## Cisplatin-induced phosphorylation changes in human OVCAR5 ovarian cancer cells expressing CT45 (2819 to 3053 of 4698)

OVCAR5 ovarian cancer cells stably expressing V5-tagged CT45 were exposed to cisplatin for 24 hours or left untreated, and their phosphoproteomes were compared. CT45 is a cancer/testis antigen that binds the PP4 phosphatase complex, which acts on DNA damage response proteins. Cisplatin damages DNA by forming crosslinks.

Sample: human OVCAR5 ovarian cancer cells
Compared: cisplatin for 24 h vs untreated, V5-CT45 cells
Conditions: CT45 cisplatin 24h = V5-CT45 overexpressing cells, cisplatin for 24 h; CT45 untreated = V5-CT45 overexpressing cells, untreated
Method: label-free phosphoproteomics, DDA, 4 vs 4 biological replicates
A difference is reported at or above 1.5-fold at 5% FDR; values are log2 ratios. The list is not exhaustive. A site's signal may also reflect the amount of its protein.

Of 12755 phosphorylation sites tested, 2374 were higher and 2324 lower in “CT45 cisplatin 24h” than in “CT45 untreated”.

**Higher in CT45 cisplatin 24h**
RASAL2 S841, Ras GTPase-activating protein nGAP [Q9UJF2]; +1.3, 4/4 agree
MATR3 S208, Matrin-3 [P43243]; +1.3, 4/4 agree
CAVIN1 S36, Caveolae-associated protein 1 [Q6NZI2]; +1.3, 4/4 agree
KIF18A S695, Kinesin-like protein KIF18A [Q8NI77]; +1.3, 4/4 agree
EPB41 S188, Protein 4.1 [P11171]; +1.3, 4/4 agree
TASOR S979, Protein TASOR [Q9UK61]; +1.3, 4/4 agree
PATL1 S184, Protein PAT1 homolog 1 [Q86TB9]; +1.3, 4/4 agree
CHAMP1 S214, Chromosome alignment-maintaining phosphoprotein 1 [Q96JM3]; +1.3, 4/4 agree
PHF12 S134, PHD finger protein 12 [Q96QT6]; +1.3, 4/4 agree
SMTN S357, Smoothelin [P53814]; +1.3, 4/4 agree
SMTN T360, Smoothelin [P53814]; +1.3, 4/4 agree
GORASP2 S449, Golgi reassembly-stacking protein 2 [Q9H8Y8]; +1.3, 3/3 agree
SRRM1 S549 and/or S551, Serine/arginine repetitive matrix protein 1 [Q8IYB3]; +1.3, 3/3 agree
MYRF S717, Myelin regulatory factor [Q9Y2G1]; +1.3, 4/4 agree
FBXO38 S736, F-box only protein 38 [Q6PIJ6]; +1.3, 4/4 agree
RAD23B S171, UV excision repair protein RAD23 homolog B [P54727]; +1.3, 3/3 agree
SF3B1 T328, Splicing factor 3B subunit 1 [O75533]; +1.3, 4/4 agree
TOP2B S1461, DNA topoisomerase 2-beta [Q02880]; +1.3, 2/2 agree
GLCCI1 S105, Glucocorticoid-induced transcript 1 protein [Q86VQ1]; +1.3, 4/4 agree
GPHN S194, Gephyrin [Q9NQX3]; +1.3, 4/4 agree
LSR T501, Lipolysis-stimulated lipoprotein receptor [Q86X29]; +1.3, 4/4 agree
PSD4 S143, PH and SEC7 domain-containing protein 4 [Q8NDX1]; +1.3, 4/4 agree
SPATS2L S455, SPATS2-like protein [Q9NUQ6]; +1.3, 4/4 agree
CD2BP2 S194, CD2 antigen cytoplasmic tail-binding protein 2 [O95400]; +1.3, 3/3 agree
SRRM2 S1379, Serine/arginine repetitive matrix protein 2 [Q9UQ35]; +1.3, 4/4 agree
TOP2B S1550, DNA topoisomerase 2-beta [Q02880]; +1.3, 4/4 agree
MCRS1 S22, Microspherule protein 1 [Q96EZ8]; +1.3, 3/3 agree
ARID4B S790 and/or T793, AT-rich interactive domain-containing protein 4B [Q4LE39]; +1.3, 4/4 agree
STMN1 S16, Stathmin [P16949]; +1.3, 4/4 agree
CKAP2L T742 and/or S745, Cytoskeleton-associated protein 2-like [Q8IYA6]; +1.3, 4/4 agree
SRRM1 S743, Serine/arginine repetitive matrix protein 1 [Q8IYB3]; +1.3, 4/4 agree
CNKSR1 T293, Connector enhancer of kinase suppressor of ras 1 [Q969H4]; +1.3, 4/4 agree
SCAF8 T615, SR-related and CTD-associated factor 8 [Q9UPN6]; +1.3, 4/4 agree
EGFR S1039, Epidermal growth factor receptor [P00533]; +1.2, 4/4 agree
MDC1 T1630, Mediator of DNA damage checkpoint protein 1 [Q14676]; +1.2, 4/4 agree
NOP58 S502, Nucleolar protein 58 [Q9Y2X3]; +1.2, 4/4 agree
SRRM2 S954, Serine/arginine repetitive matrix protein 2 [Q9UQ35]; +1.2, 4/4 agree
POM121C/POM121 S412, Nuclear envelope pore membrane protein POM 121C [A8CG34]; +1.2, 4/4 agree
MARCKS T143, Myristoylated alanine-rich C-kinase substrate [P29966]; +1.2, 4/4 agree
FTSJ3 S598, pre-rRNA 2'-O-ribose RNA methyltransferase FTSJ3 [Q8IY81]; +1.2, 4/4 agree
EEPD1 S25 and/or S31, Endonuclease/exonuclease/phosphatase family domain-containing protein 1 [Q7L9B9]; +1.2, 4/4 agree
ESF1 S298, ESF1 homolog [Q9H501]; +1.2, 4/4 agree
GLIS2 S51, Zinc finger protein GLIS2 [Q9BZE0]; +1.2, 4/4 agree
TICRR S1430 and/or S1433, Treslin [Q7Z2Z1]; +1.2, 4/4 agree
SOS1 S1078, Son of sevenless homolog 1 [Q07889]; +1.2, 4/4 agree
DHX9 S321, ATP-dependent RNA helicase A [Q08211]; +1.2, 4/4 agree
SRRM2 S1329, Serine/arginine repetitive matrix protein 2 [Q9UQ35]; +1.2, 4/4 agree
PRDM2 S739, PR domain zinc finger protein 2 [Q13029]; +1.2, 4/4 agree
FOXK2 S195, Forkhead box protein K2 [Q01167]; +1.2, 4/4 agree
PHC2 T619, Polyhomeotic-like protein 2 [Q8IXK0]; +1.2, 2/2 agree
EIF3B S83, Eukaryotic translation initiation factor 3 subunit B [P55884]; +1.2, 4/4 agree
IRS2 S1149, Insulin receptor substrate 2 [Q9Y4H2]; +1.2, 3/3 agree
CEP350 S1807, Centrosome-associated protein 350 [Q5VT06]; +1.2, 4/4 agree
SP100 S409, Nuclear autoantigen Sp-100 [P23497]; +1.2, 4/4 agree
CHAMP1 S386, Chromosome alignment-maintaining phosphoprotein 1 [Q96JM3]; +1.2, 4/4 agree
PTPRM S820, Receptor-type tyrosine-protein phosphatase mu [P28827]; +1.2, 2/2 agree
TLE3 S267, Transducin-like enhancer protein 3 [Q04726]; +1.2, 4/4 agree
MARCKSL1 S41, MARCKS-related protein [P49006]; +1.2, 2/2 agree
CTDSPL2 S85, CTD small phosphatase-like protein 2 [Q05D32]; +1.2, 2/2 agree
SF3B1 T278, Splicing factor 3B subunit 1 [O75533]; +1.2, 4/4 agree
ZNF592 S334, Zinc finger protein 592 [Q92610]; +1.2, 4/4 agree
CDCA3 S29, Cell division cycle-associated protein 3 [Q99618]; +1.2, 4/4 agree
UNG T60, Uracil-DNA glycosylase [P13051]; +1.2, 4/4 agree
AHNAK S5870, Neuroblast differentiation-associated protein AHNAK [Q09666]; +1.2, 3/3 agree
DTL T516, Denticleless protein homolog [Q9NZJ0]; +1.2, 4/4 agree
FRMD8 S24, FERM domain-containing protein 8 [Q9BZ67]; +1.2, 4/4 agree
HDAC1 S410, Histone deacetylase 1 [Q13547]; +1.2, 4/4 agree
GLIS2 S54, Zinc finger protein GLIS2 [Q9BZE0]; +1.2, 4/4 agree
ADD3 S681, Gamma-adducin [Q9UEY8]; +1.2, 4/4 agree
ZDHHC5 S429, Palmitoyltransferase ZDHHC5 [Q9C0B5]; +1.2, 3/3 agree
MDC1 S329, Mediator of DNA damage checkpoint protein 1 [Q14676]; +1.2, 4/4 agree
CFL1 S3, Cofilin-1 [P23528]; +1.2, 4/4 agree
MED14 S1136, Mediator of RNA polymerase II transcription subunit 14 [O60244]; +1.2, 4/4 agree
PSRC1 S140, Proline/serine-rich coiled-coil protein 1 [Q6PGN9]; +1.2, 4/4 agree
TLK2 S46, Serine/threonine-protein kinase tousled-like 2 [Q86UE8]; +1.2, 4/4 agree
ANKRD13D S552 and/or T556, Ankyrin repeat domain-containing protein 13D [Q6ZTN6]; +1.2, 4/4 agree
FZD6 S620, Frizzled-6 [O60353]; +1.2, 4/4 agree
LAD1 S485, Ladinin-1 [O00515]; +1.2, 4/4 agree
EPB41L1 T79, Band 4.1-like protein 1 [Q9H4G0]; +1.2, 4/4 agree
DOCK7 S910, Dedicator of cytokinesis protein 7 [Q96N67]; +1.2, 4/4 agree
ARFGEF2 S218, Brefeldin A-inhibited guanine nucleotide-exchange protein 2 [Q9Y6D5]; +1.2, 4/4 agree
MPHOSPH8 S136, M-phase phosphoprotein 8 [Q99549]; +1.2, 4/4 agree
RFX7 S1166, DNA-binding protein RFX7 [Q2KHR2]; +1.2, 4/4 agree
SPG11 S1961, Spatacsin [Q96JI7]; +1.2, 4/4 agree
TOP2A S1351, DNA topoisomerase 2-alpha [P11388]; +1.2, 4/4 agree
ARHGEF12 S337, Rho guanine nucleotide exchange factor 12 [Q9NZN5]; +1.2, 4/4 agree
VPS50 S494, Syndetin [Q96JG6]; +1.2, 4/4 agree
PHLDB2 S418, Pleckstrin homology-like domain family B member 2 [Q86SQ0]; +1.2, 4/4 agree
KLF3 S92, Krueppel-like factor 3 [P57682]; +1.2, 4/4 agree
ATF2 T71, Cyclic AMP-dependent transcription factor ATF-2 [P15336]; +1.2, 4/4 agree
SRRM2 S454, Serine/arginine repetitive matrix protein 2 [Q9UQ35]; +1.2, 4/4 agree
KDM2B S445, Lysine-specific demethylase 2B [Q8NHM5]; +1.2, 3/3 agree
LRCH1 S532, Leucine-rich repeat and calponin homology domain-containing protein 1 [Q9Y2L9]; +1.2, 4/4 agree
LRCH1 S536, Leucine-rich repeat and calponin homology domain-containing protein 1 [Q9Y2L9]; +1.2, 4/4 agree
SPTBN1 S2161, Spectrin beta chain, non-erythrocytic 1 [Q01082]; +1.2, 4/4 agree
TMC5 S270, Transmembrane channel-like protein 5 [Q6UXY8]; +1.2, 4/4 agree
TP53BP1 S1320, TP53-binding protein 1 [Q12888]; +1.2, 3/3 agree
USP37 S462, Ubiquitin carboxyl-terminal hydrolase 37 [Q86T82]; +1.2, 3/3 agree
CNNM4 S683, Metal transporter CNNM4 [Q6P4Q7]; +1.2, 4/4 agree
NUP42 S305, Nucleoporin NUP42 [O15504]; +1.2, 4/4 agree
OGFR S597, Opioid growth factor receptor [Q9NZT2]; +1.2, 3/3 agree
BCLAF1 S290, Bcl-2-associated transcription factor 1 [Q9NYF8]; +1.2, 4/4 agree
DLG1 S571, Disks large homolog 1 [Q12959]; +1.2, 4/4 agree
MTDH S426, Protein LYRIC [Q86UE4]; +1.2, 4/4 agree
ZMYND8 S465, MYND-type zinc finger-containing chromatin reader ZMYND8 [Q9ULU4]; +1.2, 4/4 agree
FAM91A1 S355, Protein FAM91A1 [Q658Y4]; +1.2, 3/3 agree
SYTL4 S204, Synaptotagmin-like protein 4 [Q96C24]; +1.2, 4/4 agree
RAD51AP1 S21, RAD51-associated protein 1 [Q96B01]; +1.2, 4/4 agree
PTPRM S824, Receptor-type tyrosine-protein phosphatase mu [P28827]; +1.2, 4/4 agree
NRBP1 S14, Nuclear receptor-binding protein [Q9UHY1]; +1.2, 3/3 agree
TLE3 S263, Transducin-like enhancer protein 3 [Q04726]; +1.2, 4/4 agree
CYB561 S250, Transmembrane ascorbate-dependent reductase CYB561 [P49447]; +1.2, 4/4 agree
ATXN2L S680, Ataxin-2-like protein [Q8WWM7]; +1.2, 4/4 agree
NDRG2 S344, Protein NDRG2 [Q9UN36]; +1.2, 4/4 agree
ZZEF1 S1488, Zinc finger ZZ-type and EF-hand domain-containing protein 1 [O43149]; +1.2, 2/2 agree
MYCBP2 S2687, E3 ubiquitin-protein ligase MYCBP2 [O75592]; +1.2, 4/4 agree
SEPTIN9 T42, Septin-9 [Q9UHD8]; +1.2, 4/4 agree

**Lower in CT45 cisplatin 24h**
NFKB1 S937, Nuclear factor NF-kappa-B p105 subunit [P19838]; -1.1, 3/3 agree
MTMR12 S564, Myotubularin-related protein 12 [Q9C0I1]; -1.1, 3/3 agree
NKTR S1146, NK-tumor recognition protein [P30414]; -1.1, 3/3 agree
PAK2 S141, Serine/threonine-protein kinase PAK 2 [Q13177]; -1.1, 4/4 agree
MFSD6 T10, Major facilitator superfamily domain-containing protein 6 [Q6ZSS7]; -1.1, 4/4 agree
SUPT7L S108, STAGA complex 65 subunit gamma [O94864]; -1.1, 4/4 agree
HNRNPK S284, Heterogeneous nuclear ribonucleoprotein K [P61978]; -1.1, 4/4 agree
RMI1 S225, RecQ-mediated genome instability protein 1 [Q9H9A7]; -1.1, 4/4 agree
CD44 S686, CD44 antigen [P16070]; -1.1, 3/3 agree
ALMS1 S2632, Centrosome-associated protein ALMS1 [Q8TCU4]; -1.1, 2/2 agree
MLX S48, Max-like protein X [Q9UH92]; -1.1, 2/2 agree
AMPD2 S46, AMP deaminase 2 [Q01433]; -1.1, 3/3 agree
BAD S118, Bcl2-associated agonist of cell death [Q92934]; -1.1, 3/3 agree
USP15 S229, Ubiquitin carboxyl-terminal hydrolase 15 [Q9Y4E8]; -1.1, 3/3 agree
TRIO S1724, Triple functional domain protein [O75962]; -1.1, 4/4 agree
TEPSIN S356, AP-4 complex accessory subunit Tepsin [Q96N21]; -1.1, 2/2 agree
WAC S511, WW domain-containing adapter protein with coiled-coil [Q9BTA9]; -1.1, 4/4 agree
ARID1A S1755, AT-rich interactive domain-containing protein 1A [O14497]; -1.1, 4/4 agree
QSER1 S931, Glutamine and serine-rich protein 1 [Q2KHR3]; -1.1, 2/2 agree
RRP8 S223, Ribosomal RNA-processing protein 8 [O43159]; -1.1, 4/4 agree
ARFGAP1 S246, ADP-ribosylation factor GTPase-activating protein 1 [Q8N6T3]; -1.1, 2/2 agree
CAMK2D T287, Calcium/calmodulin-dependent protein kinase type II subunit delta [Q13557]; -1.1, 4/4 agree
UBASH3B S377, Ubiquitin-associated and SH3 domain-containing protein B [Q8TF42]; -1.1, 4/4 agree
CD2AP S256, CD2-associated protein [Q9Y5K6]; -1.1, 4/4 agree
KIAA0754 S755, Microtubule actin crosslinking factor 1 [A0A0A6YYJ5]; -1.1, 3/3 agree
HNRNPK S116, Heterogeneous nuclear ribonucleoprotein K [P61978]; -1.1, 4/4 agree
TNS1 S1373, Tensin-1 [Q9HBL0]; -1.1, 4/4 agree
NUP50 S330, Nuclear pore complex protein Nup50 [Q9UKX7]; -1.1, 3/3 agree
ACIN1 S665, Apoptotic chromatin condensation inducer in the nucleus [Q9UKV3]; -1.1, 4/4 agree
MON2 S205, Protein MON2 homolog [Q7Z3U7]; -1.1, 4/4 agree
CGN S165, Cingulin [Q9P2M7]; -1.1, 4/4 agree
PRKCA S10, Protein kinase C alpha type [P17252]; -1.1, 4/4 agree
LIG3 S210, DNA ligase 3 [P49916]; -1.1, 4/4 agree
EGFR S1064, Epidermal growth factor receptor [P00533]; -1.1, 4/4 agree
THAP4 S283, Peroxynitrite isomerase THAP4 [Q8WY91]; -1.1, 4/4 agree
TTF1 S872, Transcription termination factor 1 [Q15361]; -1.1, 3/3 agree
C17orf49 S70, Chromatin complexes subunit BAP18 [F8W1H0]; -1.1, 4/4 agree
EEIG2 S288, EEIG family member 2 [Q5T8I3]; -1.1, 2/2 agree
CRIPT S64, Cysteine-rich PDZ-binding protein [Q9P021]; -1.1, 3/3 agree
XRCC4 S260, DNA repair protein XRCC4 [Q13426]; -1.1, 2/2 agree
DSG2 S680, Desmoglein-2 [Q14126]; -1.1, 2/2 agree
CDCA2 S756, Cell division cycle-associated protein 2 [Q69YH5]; -1.1, 4/4 agree
TICRR S1057, Treslin [Q7Z2Z1]; -1.1, 3/3 agree
MSL1 S205, Male-specific lethal 1 homolog [Q68DK7]; -1.1, 3/3 agree
FRYL S1957, Protein furry homolog-like [O94915]; -1.1, 4/4 agree
NIPBL S2658, Nipped-B-like protein [Q6KC79]; -1.1, 4/4 agree
DDX20 S500, Probable ATP-dependent RNA helicase DDX20 [Q9UHI6]; -1.1, 4/4 agree
TACC3 S250, Transforming acidic coiled-coil-containing protein 3 [Q9Y6A5]; -1.1, 4/4 agree
HELZ S1126, Probable helicase with zinc finger domain [P42694]; -1.1, 4/4 agree
MEGF8 S2823, Multiple epidermal growth factor-like domains protein 8 [Q7Z7M0]; -1.1, 2/2 agree
NONO T450, Non-POU domain-containing octamer-binding protein [Q15233]; -1.1, 4/4 agree
ZNF217 S662, Zinc finger protein 217 [O75362]; -1.1, 4/4 agree
AKAP11 T1100, A-kinase anchor protein 11 [Q9UKA4]; -1.1, 4/4 agree
MAP2 S833, Microtubule-associated protein 2 [P11137]; -1.1, 4/4 agree
PHRF1 S973, PHD and RING finger domain-containing protein 1 [Q9P1Y6]; -1.1, 4/4 agree
GPBP1L1 S76, Vasculin-like protein 1 [Q9HC44]; -1.1, 3/3 agree
ACIN1 T682, Apoptotic chromatin condensation inducer in the nucleus [Q9UKV3]; -1.1, 4/4 agree
LMO7 S926, LIM domain only protein 7 [Q8WWI1]; -1.1, 4/4 agree
NCAPD3 S1372, Condensin-2 complex subunit D3 [P42695]; -1.1, 4/4 agree
EPS15 S814, Epidermal growth factor receptor substrate 15 [P42566]; -1.1, 4/4 agree
SF3A1 S451, Splicing factor 3A subunit 1 [Q15459]; -1.1, 4/4 agree
IRF2BP1 S436, Interferon regulatory factor 2-binding protein 1 [Q8IU81]; -1.1, 4/4 agree
SIPA1L1 S255, Signal-induced proliferation-associated 1-like protein 1 [O43166]; -1.1, 3/3 agree
ZC3H8 S59, Zinc finger CCCH domain-containing protein 8 [Q8N5P1]; -1.1, 4/4 agree
RPL15 S97, Large ribosomal subunit protein eL15 [P61313]; -1.1, 2/2 agree
SAP30BP S113, SAP30-binding protein [Q9UHR5]; -1.1, 4/4 agree
ZMYM3 S214, Zinc finger MYM-type protein 3 [Q14202]; -1.1, 3/3 agree
FRMD8 S439, FERM domain-containing protein 8 [Q9BZ67]; -1.1, 3/3 agree
MKI67 S538, Proliferation marker protein Ki-67 [P46013]; -1.1, 4/4 agree
CAVIN1 S300, Caveolae-associated protein 1 [Q6NZI2]; -1.1, 4/4 agree
ELL S309, RNA polymerase II elongation factor ELL [P55199]; -1.1, 3/3 agree
NSUN5 S327, 28S rRNA (cytosine-C(5))-methyltransferase [Q96P11]; -1.1, 4/4 agree
KLC3 S466, Kinesin light chain 3 [Q6P597]; -1.1, 4/4 agree
SIK3 S978, Serine/threonine-protein kinase SIK3 [Q9Y2K2]; -1.1, 3/3 agree
DCAF12 S15, DDB1- and CUL4-associated factor 12 [Q5T6F0]; -1.1, 3/3 agree
KLC2 S445, Kinesin light chain 2 [Q9H0B6]; -1.1, 2/2 agree
LIPE S855, Hormone-sensitive lipase [Q05469]; -1.1, 3/3 agree
DKC1 S513, H/ACA ribonucleoprotein complex subunit DKC1 [O60832]; -1.1, 4/4 agree
DNMBP S1407, Dynamin-binding protein [Q6XZF7]; -1.1, 4/4 agree
RPS6KB1 S427, Ribosomal protein S6 kinase beta-1 [P23443]; -1.1, 3/3 agree
SETD2 S131, Histone-lysine N-methyltransferase SETD2 [Q9BYW2]; -1.1, 2/2 agree
FTSJ3 T573, pre-rRNA 2'-O-ribose RNA methyltransferase FTSJ3 [Q8IY81]; -1.1, 4/4 agree
MIA2 S1255, Melanoma inhibitory activity protein 2 [Q96PC5]; -1.1, 4/4 agree
MTCL2 S1164, Microtubule cross-linking factor 2 [O94964]; -1.1, 3/3 agree
TSC2 S1371, Tuberin [P49815]; -1.1, 3/3 agree
RBM8A S42, RNA-binding protein 8A [Q9Y5S9]; -1.1, 4/4 agree
SHROOM3 S242, Protein Shroom3 [Q8TF72]; -1.1, 3/3 agree
ASAP1 S1027, Arf-GAP with SH3 domain, ANK repeat and PH domain-containing protein 1 [Q9ULH1]; -1.1, 3/3 agree
ZNF507 S388, Zinc finger protein 507 [Q8TCN5]; -1.1, 4/4 agree
LIMD1 S316, LIM domain-containing protein 1 [Q9UGP4]; -1.1, 2/2 agree
NUMA1 S1853, Nuclear mitotic apparatus protein 1 [Q14980]; -1.1, 4/4 agree
KIF23 S867, Kinesin-like protein KIF23 [Q02241]; -1.1, 3/3 agree
RFX7 S1178, DNA-binding protein RFX7 [Q2KHR2]; -1.1, 4/4 agree
AKAP1 S445, A-kinase anchor protein 1, mitochondrial [Q92667]; -1.1, 4/4 agree
ACSS2 S30, Acetyl-coenzyme A synthetase, cytoplasmic [Q9NR19]; -1.1, 4/4 agree
UIMC1 S653, BRCA1-A complex subunit RAP80 [Q96RL1]; -1.1, 4/4 agree
RBM10 S4, RNA-binding protein 10 [A0A0A0MR66]; -1.1, 4/4 agree
TMCC3 S216, Transmembrane and coiled-coil domain protein 3 [Q9ULS5]; -1.1, 4/4 agree
RPLP2 S16, Large ribosomal subunit protein P2 [P05387]; -1.1, 2/2 agree
BAZ1B S1342, Tyrosine-protein kinase BAZ1B [Q9UIG0]; -1.1, 4/4 agree
DENND5A S1096, DENN domain-containing protein 5A [Q6IQ26]; -1.1, 4/4 agree
AKAP12 S248, A-kinase anchor protein 12 [Q02952]; -1.1, 2/2 agree
FCHSD2 S644, F-BAR and double SH3 domains protein 2 [O94868]; -1.1, 4/4 agree
CDK16 S110, Cyclin-dependent kinase 16 [Q00536]; -1.1, 3/3 agree
EBAG9 S36, Receptor-binding cancer antigen expressed on SiSo cells [O00559]; -1.1, 4/4 agree
CRYBG1 S737, Beta/gamma crystallin domain-containing protein 1 [Q9Y4K1]; -1.1, 4/4 agree
RSBN1L S6, Lysine-specific demethylase RSBN1L [Q6PCB5]; -1.1, 3/3 agree
SQSTM1 S355, Sequestosome-1 [Q13501]; -1.1, 4/4 agree
XPO1 S391, Exportin-1 [O14980]; -1.1, 3/3 agree
MARK2 S390, Serine/threonine-protein kinase MARK2 [Q7KZI7]; -1.1, 4/4 agree
BUB1 S655, Mitotic checkpoint serine/threonine-protein kinase BUB1 [O43683]; -1.1, 4/4 agree
AGAP1 S521, Arf-GAP with GTPase, ANK repeat and PH domain-containing protein 1 [Q9UPQ3]; -1.1, 4/4 agree
RAB11FIP2 S277, Rab11 family-interacting protein 2 [Q7L804]; -1.1, 3/3 agree
VAPA T170, Vesicle-associated membrane protein-associated protein A [Q9P0L0]; -1.1, 3/3 agree
AMD1 S298, S-adenosylmethionine decarboxylase proenzyme [P17707]; -1.1, 4/4 agree
NFAT5 S561, Nuclear factor of activated T-cells 5 [O94916]; -1.1, 3/3 agree
ABLIM1 S540, Actin-binding LIM protein 1 [O14639]; -1.1, 3/3 agree
AHCTF1 S1513, Protein ELYS [Q8WYP5]; -1.1, 4/4 agree